FAM177A1 Family with sequence similarity 177 member A1, Macaca fascicularis

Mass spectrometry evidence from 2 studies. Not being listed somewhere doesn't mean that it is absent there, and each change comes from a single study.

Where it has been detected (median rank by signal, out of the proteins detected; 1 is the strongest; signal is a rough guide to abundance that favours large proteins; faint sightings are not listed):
spinal cord  no. 2600 of 5200 (1 study)
cerebral cortex  no. 2900 of 5300 (1 study)

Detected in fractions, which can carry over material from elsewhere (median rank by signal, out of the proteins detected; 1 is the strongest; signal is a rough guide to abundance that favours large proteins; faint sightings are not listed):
cerebral cortex, synaptosomes  no. 2100 of 7900 (1 study)